**VCPIP1 (Deubiquitinating protein VCPIP1), Homo sapiens (entries 1 to 220 of 660)**

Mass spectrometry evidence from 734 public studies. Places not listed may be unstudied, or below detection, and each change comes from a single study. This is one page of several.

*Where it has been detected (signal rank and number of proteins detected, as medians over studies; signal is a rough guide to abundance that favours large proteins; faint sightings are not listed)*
- bone marrow mesenchymal progenitor cells	#120 of 3500 (1 study)
- meninges	#150 of 2400 (1 study)
- RC-K8 cells	#670 of 7800 (1 study)
- MEL202 R625G-DEG cells	#820 of 7900 (1 study)
- HCCLM3 cells	#750 of 5800 (1 study)
- OCI-Ly1 cells	#870 of 7900 (1 study)
- JJN-3 cells	#910 of 8400 (1 study)
- LP-1 cells	#890 of 8100 (1 study)
- testis	#760 of 5700 (1 study)
- TT cells	#920 of 8100 (1 study)
- prefrontal cortex	#940 of 8500 (1 study)
- mammary xenograft tumor (Homo sapiens with Mus musculus)	#940 of 8100 (1 study)
- D283 Med cells	#1000 of 9600 (1 study)
- OPM-2 cells	#950 of 8100 (1 study)
- LM2 cells	#950 of 7400 (1 study)
- MCF7 and T47D cells	#960 of 7400 (1 study)
- fibroblasts (Homo sapiens with Murine respirovirus)	#980 of 7300 (1 study)
- renal proximal tubular epithelial cells	#1000 of 7500 (1 study)
- KBM-7 cells	#1100 of 7500 (1 study)
- renal proximal tubular epithelial cells (Homo sapiens with BK polyomavirus)	#1100 of 7500 (1 study)
- urothelial cells	#1100 of 7500 (1 study)
- urothelial cells (Homo sapiens with BK polyomavirus)	#1100 of 7500 (1 study)
- tumor	#1000 of 6200 (1 study)
- MRC-5 cells (Homo sapiens with Simian adenovirus Y25 with Severe acute respiratory syndrome coronavirus 2)	#1000 of 5900 (1 study)
- A-498 cells	#1100 of 7400 (1 study)
- iPSC-derived neuronal cells	#1200 of 7600 (1 study)
- UPMD2 cells	#770 of 3200 (1 study)
- SNU-C5 cells (Homo sapiens with Escherichia coli)	#1300 of 9100 (1 study)
- HFFF2 cells (Homo sapiens with Human betaherpesvirus 5)	#1100 of 6800 (1 study)
- NCI-H929 cells	#1300 of 8500 (1 study)
- MRC-5 cells	#1100 of 5900 (1 study)
- soleus muscle	#840 of 3600 (1 study)
- THP-1 macrophages (Homo sapiens with Vaccinia virus)	#1200 of 7200 (1 study)
- KYSE-270 cells	#1300 of 8300 (1 study)
- SCC13 cells	#940 of 4400 (1 study)
- MOLM-13 cells	#1100 of 5800 (3 studies, 630 to 2400)
- kidney tubular epithelial cells	#1400 of 9200 (1 study)
- KG-1 cells	#1100 of 6000 (1 study)
- SNU-C5 cells	#1300 of 8000 (1 study)
- COR-L24 cells	#1400 of 8500 (1 study)
- UPMM2 cells	#820 of 3000 (1 study)
- GSC456 glioblastoma stem cells	#1300 of 7000 (1 study)
- BT-549 cells	#1200 of 5900 (4 studies, 750 to 1700)
- NCI-H660 cells	#1500 of 9500 (1 study)
- cultured breast cell line	#1300 of 6900 (1 study)
- NALM-6 cells	#1500 of 8100 (1 study)
- CD34+ hematopoietic stem/progenitor cells	#1400 of 7000 (1 study)
- iPSC-derived dopaminergic neurons	#1500 of 8800 (1 study)
- fibroblasts (Homo sapiens with human cytomegalovirus)	#1300 of 6600 (1 study)
- giant cell tumor of bone cells	#1400 of 7000 (1 study)
- 92-1 cells	#920 of 2900 (1 study)
- iPSC-derived midbrain progenitor cells	#1400 of 6700 (1 study)
- OCI-AML2 cells	#1200 of 5200 (2 studies, 1200 to 1300)
- mesenchymal stem cells	#1400 of 6900 (2 studies, 880 to 2000)
- A549 cells (Homo sapiens with Simian adenovirus Y25 with Severe acute respiratory syndrome coronavirus 2)	#1400 of 6400 (1 study)
- OCI-AML5 cells	#1300 of 5900 (1 study)
- K029A cells	#1500 of 6600 (1 study)
- SU.86.86 cells	#1600 of 7900 (1 study)
- Panc 10.05 cells	#1400 of 5500 (1 study)
- UPMM3 cells	#1000 of 3200 (1 study)
- 1321N1 cells	#1900 of 11000 (1 study)
- NCI-H1568 cells	#1600 of 7200 (1 study)
- bone marrow mesenchymal stem cells	#1600 of 7100 (1 study)
- RKO cells	#1500 of 5900 (7 studies, 600 to 2100)
- iPSC-derived microglia	#1500 of 6500 (3 studies, 230 to 3100)
- LS180 cells	#2000 of 11000 (1 study)
- EOL-1 cells	#1500 of 5900 (1 study)
- foreskin fibroblasts	#1600 of 7200 (1 study)
- mesangial cells	#1600 of 6800 (1 study)
- ML-2 cells	#1500 of 5800 (1 study)
- HPAC cells	#1500 of 6100 (1 study)
- iPSC-derived neural cells	#1800 of 8300 (1 study)
- blood serum	#720 of 1300 (1 study)
- blood	#1200 of 3400 (1 study)
- ovarian clear cell carcinoma cells	#1600 of 6100 (1 study)
- GP2d cells	#1600 of 6200 (1 study)
- synovial membrane	#1700 of 7000 (1 study)
- osteoblasts	#1700 of 7100 (1 study)
- SEM cells	#1900 of 8100 (1 study)
- SIG-M5 cells	#1600 of 5800 (1 study)
- KG-1a cells	#1600 of 6000 (1 study)
- 1BR3-hTERT cells	#1800 of 7400 (1 study)
- OCI-AML3 cells	#1500 of 5200 (2 studies, 1400 to 1600)
- iPSC-derived retinal pigment epithelium	#1800 of 7600 (1 study)
- HFFF2 cells	#1700 of 6700 (1 study)
- osteosarcoma cells	#1800 of 7100 (1 study)
- iPSC-derived cortical neurons	#1400 of 4600 (1 study)
- T-ALL cells	#1500 of 4800 (2 studies, 58 to 2900)
- low-grade serous ovarian carcinoma cell lines	#1600 of 5500 (1 study)
- SW1990 cells	#1800 of 7000 (1 study)
- KMS-34 cells	#1500 of 4700 (1 study)
- UM-UC-3 cells	#1400 of 4100 (2 studies, 900 to 1900)
- T47D cells	#1600 of 5200 (6 studies, 1300 to 3200)
- peripheral blood mononuclear cells	#1700 of 6100 (4 studies, 1300 to 2800)
- fibroblasts	#1900 of 7000 (2 studies, 1000 to 2700)
- Caco-2 cells	#1800 of 6800 (3 studies, 230 to 4800)
- ME-1 cells	#1700 of 5800 (1 study)
- PL-21 cells	#1700 of 5700 (1 study)
- vertebra bone marrow	#1700 of 5400 (1 study)
- bronchial epithelial cells (Homo sapiens with Severe acute respiratory syndrome coronavirus 2)	#1700 of 5400 (1 study)
- white matter	#1600 of 4700 (2 studies, 1500 to 1700)
- bronchial epithelial cells (Homo sapiens with Severe acute respiratory syndrome-related coronavirus)	#1700 of 5400 (1 study)
- umbilical vein endothelial cells	#1800 of 5900 (3 studies, 1600 to 4500)
- premotor cortex	#1400 of 3700 (1 study)
- TIG-3 cells	#1900 of 6700 (1 study)
- HFFF-TERT fibroblasts (Homo sapiens with Human betaherpesvirus 5)	#1900 of 7000 (2 studies, 1000 to 2900)
- iPSC-derived macrophages	#2000 of 7200 (2 studies, 1800 to 2100)
- TEX cells	#1900 of 6800 (1 study)
- memory T cells	#1800 of 5500 (1 study)
- bronchial epithelial cells	#1700 of 5500 (1 study)
- H1299 cells	#2100 of 7500 (2 studies, 1500 to 2600)
- SW620 cells	#2000 of 6800 (3 studies, 1800 to 3100)
- placenta barrier model	#2000 of 7000 (1 study)
- HFFF-TERT fibroblasts (Homo sapiens with human cytomegalovirus)	#1800 of 5800 (1 study)
- PLB-985 cells	#1800 of 5900 (1 study)
- THP-1 cells (Homo sapiens with Mycobacterium marinum)	#1300 of 3100 (1 study)
- motor cortex	#1300 of 3000 (1 study)
- RS4;11 cells	#1800 of 5800 (1 study)
- HFFF-TERT fibroblasts (Homo sapiens with Vaccinia virus)	#2000 of 6900 (2 studies, 1800 to 2300)
- HFFF-TERT fibroblasts	#2000 of 6900 (2 studies, 1800 to 2300)
- hTERT RPE-1 cells	#2200 of 7800 (2 studies, 1500 to 2800)
- melanoma	#2100 of 7400 (2 studies, 1600 to 2600)
- iPSC-derived astrocytes (Homo sapiens with JC polyomavirus)	#2100 of 7600 (1 study)
- THP-1 cells (Homo sapiens with Semliki Forest virus)	#1700 of 4900 (1 study)
- myocardium	#1900 of 6000 (1 study)
- Ramos cells	#2000 of 6600 (3 studies, 1500 to 2900)
- cortical organoids	#1800 of 4900 (3 studies, 1500 to 3000)
- H1688 cells	#1200 of 2200 (1 study)
- platelets	#1500 of 3500 (3 studies, 1100 to 2700)
- SK-MEL-28 cells	#2700 of 11000 (1 study)
- UT-7 cells	#2000 of 5900 (1 study)
- HEL92.1.7 cells	#2000 of 5800 (1 study)
- induced neurons	#2100 of 6700 (4 studies, 1600 to 2900)
- CD4+CCR6+ T cells	#1800 of 5000 (1 study)
- U937 cells	#2000 of 5800 (5 studies, 1400 to 2300)
- LNCaP AI cells	#2100 of 6700 (1 study)
- luminal progenitor cells	#2000 of 5800 (1 study)
- MDA-MB-231-LM2 cells	#1900 of 5600 (1 study)
- HPNE cells	#1800 of 4900 (1 study)
- THP-1 cells	#1900 of 5500 (14 studies, middle half 1500 to 2700)
- PC-3 cells	#2100 of 6400 (9 studies, middle half 1800 to 2400)
- skin fibroblasts	#1700 of 4300 (6 studies, 930 to 3300)
- hippocampal graft (Homo sapiens with Mus musculus)	#2300 of 7600 (1 study)
- bone marrow mesenchymal stromal cells	#2000 of 5800 (1 study)
- OVCAR-8 cells	#2100 of 6300 (2 studies, 1800 to 2400)
- DAOY cells	#2200 of 7000 (1 study)
- spleen	#1500 of 3200 (1 study)
- MV4-11 cells	#2200 of 6700 (5 studies, 1600 to 3000)
- pleura	#2000 of 5500 (1 study)
- NB1 cells	#2400 of 8300 (2 studies, 1100 to 3700)
- SET-2 cells	#2100 of 5900 (1 study)
- U1 cells (Homo sapiens with Human immunodeficiency virus 1)	#2200 of 6400 (1 study)
- skeletal muscle myotubes	#1600 of 3300 (1 study)
- A549-hACE2 cells (Homo sapiens with Severe acute respiratory syndrome coronavirus 2)	#2200 of 6700 (1 study)
- monocytes	#1700 of 3900 (1 study)
- MM6 cells	#2100 of 5900 (1 study)
- QH cells	#1600 of 3500 (1 study)
- embryoid bodies	#2400 of 7200 (1 study)
- Mono-Mac-6 cells	#2100 of 6000 (1 study)
- HL-60 cells	#2100 of 5500 (4 studies, 720 to 3000)
- Ewing sarcoma cells	#2400 of 7300 (1 study)
- hippocampus	#1800 of 4200 (3 studies, 1800 to 1900)
- naive pluripotent stem cells	#1800 of 4300 (1 study)
- naive T cells	#2100 of 5400 (1 study)
- pelvis bone marrow	#2100 of 5500 (1 study)
- CA1 region of hippocampus	#2000 of 5300 (1 study)
- A549-hACE2 cells	#2300 of 6700 (1 study)
- MOLT-4 cells	#2100 of 5600 (2 studies, 1800 to 2400)
- HCT116 cells	#2200 of 6000 (25 studies, middle half 1700 to 2800)
- VCaP cells	#2400 of 7100 (1 study)
- blood platelets	#1700 of 3700 (2 studies, 1500 to 1900)
- H1975 cells	#1500 of 3000 (1 study)
- mammary epithelial and breast cancer cell lines	#1900 of 4300 (1 study)
- SKM-1 cells	#2200 of 6000 (1 study)
- synovial fibroblasts	#2200 of 6000 (1 study)
- Patu-T cells	#1500 of 2800 (1 study)
- LS1034 cells	#2500 of 7900 (1 study)
- T24 cells	#2500 of 7700 (2 studies, 1600 to 3400)
- entorhinal cortex	#2000 of 4800 (1 study)
- 2-cell embryo	#2200 of 6100 (1 study)
- A549-ACE2 cells (Homo sapiens with Severe acute respiratory syndrome coronavirus 2)	#2100 of 5500 (2 studies, 1800 to 2400)
- NCI-H292 cells	#2200 of 6000 (1 study)
- iPSC-derived neurons	#2400 of 6800 (6 studies, 140 to 3500)
- cerebral cortex	#2000 of 4600 (4 studies, 1700 to 2900)
- GAMG cells	#2400 of 7000 (2 studies, 2100 to 2700)
- NB4 cells	#2200 of 6000 (1 study)
- PNT1A cells	#2100 of 5300 (1 study)
- THP-1 macrophages	#2200 of 5500 (5 studies, 1100 to 3800)
- SW1463 cells	#2700 of 8600 (1 study)
- iPSC-derived myoblasts	#2200 of 5700 (1 study)
- blastocyst	#2200 of 5800 (1 study)
- HT-1080 cells	#2700 of 8200 (3 studies, 2500 to 2700)
- induced regulatory T cells	#1700 of 3500 (1 study)
- BT-20 cells	#2700 of 8100 (1 study)
- LM3 cells	#2200 of 5300 (1 study)
- ARPE-19 cells	#2500 of 6600 (2 studies, 2400 to 2500)
- LNCaP cells	#2200 of 5100 (4 studies, 1100 to 3400)
- U251 cells	#2300 of 5400 (3 studies, 1700 to 2600)
- MDA-MB-468 cells	#2400 of 6200 (4 studies, 2100 to 2700)
- Kasumi-1 cells	#2100 of 4500 (3 studies, 1400 to 2300)
- SK-MEL-2 cells	#2500 of 6600 (1 study)
- WM-266-4 cells	#1500 of 2500 (1 study)
- A549 cells (Homo sapiens with Influenza A virus)	#2600 of 7100 (4 studies, 2300 to 2900)
- A549-ACE2 cells	#2300 of 5300 (2 studies, 2000 to 2500)
- AsPC-1 cells	#2500 of 6700 (1 study)
- metastatic pancreatic ductal adenocarcinoma tumor	#2600 of 7000 (1 study)
- SKOV3-IP1 cells	#2500 of 6300 (1 study)
- BT-474 cells	#2400 of 5800 (4 studies, 1500 to 3500)
- activated CD4+ T cells	#1800 of 3400 (1 study)
- lung microvascular endothelial cells	#2100 of 4600 (1 study)
- HaCaT cells	#2900 of 8400 (3 studies, 2400 to 3700)
- pancreatic tumor	#2900 of 8200 (2 studies, 2800 to 2900)
- Hs 578T cells	#2400 of 5600 (2 studies, 1900 to 2800)
- skeletal muscle	#2200 of 4600 (2 studies, 1900 to 2400)
- A549 cells (Homo sapiens with Influenza B virus)	#2300 of 5300 (1 study)
- SD-1 cells	#2400 of 5700 (1 study)
- SNU-423 cells	#2600 of 6600 (1 study)
- A375 cells	#2500 of 6100 (11 studies, middle half 2200 to 3000)
- medulloblastoma tumor	#2900 of 8300 (1 study)
- pancreatic neuroendocrine neoplasm	#2700 of 7000 (1 study)